== Seipin (Bscl2) in Mus musculus [Q9Z2E9] ==

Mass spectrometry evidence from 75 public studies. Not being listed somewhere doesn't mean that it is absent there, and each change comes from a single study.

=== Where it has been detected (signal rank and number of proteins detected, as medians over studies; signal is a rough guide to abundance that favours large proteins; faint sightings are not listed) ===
MII oocytes; #800 of 5200 (3 studies, 760 to 1000)
gonadal white adipocytes; #1200 of 7600 (1 study)
late 1-cell embryo; #1000 of 5200 (2 studies, 780 to 1200)
oocytes and preimplantation embryos; #740 of 2600 (1 study)
round spermatids; #1100 of 5200 (1 study)
late 2-cell embryo; #1200 of 5200 (2 studies, 930 to 1400)
spinal cord macrophages; #1700 of 8400 (1 study)
full-grown oocytes; #1200 of 3800 (2 studies, 820 to 1500)
oocytes; #990 of 2800 (4 studies, 760 to 1100)
adipose tissue; #1600 of 6500 (1 study)
subcutaneous adipose tissue; #2200 of 8700 (1 study)
testis; #1800 of 5200 (5 studies, 1600 to 4000)
primary neurons; #2500 of 9200 (1 study)
2-cell embryo; #1300 of 2200 (1 study)
metaphase II oocytes; #1100 of 1600 (1 study)
visceral adipose tissue; #2600 of 8700 (1 study)
forebrain excitatory neurons; #2000 of 4700 (1 study)
cerebral cortex; #2500 of 7000 (3 studies, 2300 to 6000)
brown adipose tissue; #2200 of 5300 (6 studies, 1100 to 3500)
1-cell embryo; #1500 of 2500 (1 study)
epididymal white adipose tissue; #2700 of 6700 (2 studies, 2500 to 2800)
gonadal adipose tissue; #2700 of 6400 (1 study)
cortex; #2800 of 6700 (1 study)
Th17 cells; #2700 of 6000 (1 study)
dorsal root ganglion; #3800 of 8800 (2 studies, 3100 to 4500)
retina; #3200 of 6100 (1 study)
mini-oocytes; #3300 of 6000 (1 study)
liver; #4000 of 8600 (3 studies, 3500 to 5300)
cortical neurons; #3700 of 6500 (2 studies)
hippocampus; #3900 of 6800 (5 studies, 2800 to 5100)
brain; #4100 of 7500 (8 studies, middle half 3800 to 4700)
subcutaneous white adipose tissue; #3800 of 6100 (3 studies, 2300 to 3800)
IMG microglial cells; #4500 of 8300 (1 study)
jejunum; #4300 of 7600 (2 studies, 2400 to 6300)
hypothalamus; #4200 of 7100 (3 studies, 2400 to 4500)
cultured microglia; #4300 of 7000 (1 study)
ileum; #4100 of 6100 (1 study)
hippocampal neurons; #4500 of 7300 (2 studies, 4400 to 4600)
kidney glomerulus; #5100 of 8800 (1 study)
spleen; #4900 of 8200 (2 studies, 4700 to 5100)
microglia; #4700 of 7400 (3 studies, 1300 to 6000)
thoracic aorta; #5000 of 7900 (1 study)
thalamus; #5300 of 8800 (1 study)
paw skin; #4700 of 6900 (2 studies, 4400 to 5100)
BV-2 cells; #5300 of 8100 (1 study)
glomeruli; #6100 of 9700 (1 study)

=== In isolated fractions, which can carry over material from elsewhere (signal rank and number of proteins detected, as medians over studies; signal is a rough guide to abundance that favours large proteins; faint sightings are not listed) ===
testis, extracellular vesicles; #140 of 500 (1 study)
lung, extracellular vesicles; #660 of 2600 (1 study)
gonadal white adipocytes, culture medium; #1800 of 6900 (1 study)

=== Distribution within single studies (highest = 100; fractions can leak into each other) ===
MII oocytes 100, late 1-cell embryo 76, late 2-cell embryo 75, 4-cell embryo 73, down to blastocyst 10
cerebral cortex 100

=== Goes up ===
Compound 27 Elovl1 inhibitor (7 days) vs vehicle — membrane fraction of bone marrow cells from INR leukemic mice co-cultured with bone marrow endothelial cells — 2.2-fold (n=3)
CD3/CD28 activation for 48 h vs non-stimulated, empty vector — primary CD4+ T cells from mice transduced with an empty vector — 2.2-fold (n=4)
CRM12 C. rodentium-attached cells (6 dpi) vs uninfected — EpCAM+ colonic epithelial cells sorted from distal colon of C57BL/6 mice — 1.4-fold (n=3)
Usp30 knockout vs wild type, IL-2 maintained — in vitro activated cytotoxic T lymphocytes from mouse, maintained in IL-2 — 3-fold (n=4)
Usp30 knockout vs wild type, both restimulated with anti-CD3 for 4.5 h — in vitro activated cytotoxic T lymphocytes from mouse, maintained in IL-2 — 2.1-fold (n=4)
Usp30 knockout vs wild type, both restimulated with anti-CD3 for 4.5 h plus cycloheximide — in vitro activated cytotoxic T lymphocytes from mouse, maintained in IL-2 — 2-fold (n=4)
4 weeks vs 1 week of age — kidney of C57BL/6J mice — 1.6-fold (n=10)
hepatocyte-specific Atg7 knockout vs control — cytoplasmic fraction of livers from 3-month-old C57BL/6 mice — 4.8-fold
hepatocyte Atg7 knockout with p62 S351A vs control — cytoplasmic fraction of livers from 3-month-old C57BL/6 mice — 4.6-fold
hepatocyte Atg7 knockout with p62 T352A vs control — cytoplasmic fraction of livers from 3-month-old C57BL/6 mice — 5.8-fold
cold (5 °C) vs thermoneutral (30 °C), 3 weeks — subcutaneous white adipose tissue of male C57BL/6J mice — 1.6-fold (n=5)

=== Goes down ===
activated vs naive — primary B cells from mouse lymph nodes — quantified only in Naive (n=3)
blastocyst vs full-grown oocyte — blastocysts from C57BL/6J female x PWK/PhJ male mice, cultured in vitro from 8-cell embryos vs full-grown oocytes of C57BL/6J female mice — quantified only in Full-grown oocyte (n=2)
Emc3 knockout vs floxed control — brown adipose tissue of mice — 1.9-fold (n=3)
4F mini-oocytes (day 21) vs in vivo fully grown oocytes — oocyte-like cells (mini-oocytes) induced in culture from mouse embryonic stem cells vs fully grown oocytes collected from ovaries of mice — 4.3-fold (n=3)
8F mini-oocytes (day 21) vs in vivo fully grown oocytes — oocyte-like cells (mini-oocytes) induced in culture from mouse embryonic stem cells vs fully grown oocytes collected from ovaries of mice — 4.3-fold (n=3)
Mov10l1 conditional knockout vs littermate control — testes of adult mice — 3.8-fold (n=5)

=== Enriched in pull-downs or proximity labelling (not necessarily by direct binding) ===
PSD95 intrabody-TurboID vs control TurboID, AppNL-G-F mice, 1 month — biotinylated proteins captured from hippocampal CA1 pyramidal neurons of mice — 2.4-fold (n=4)

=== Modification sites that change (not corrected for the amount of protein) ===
S280 phosphorylation (Q9Z2E9): high KCl (56 mM, 5 min) vs low KCl (5.6 mM, 5 min) — cultured hippocampal neurons from mouse embryos (DIV21) — 2.9-fold higher (n=4)
S297 phosphorylation (Q9Z2E9): high KCl (56 mM, 5 min) vs low KCl (5.6 mM, 5 min) — cultured hippocampal neurons from mouse embryos (DIV21) — 1.8-fold higher (n=4)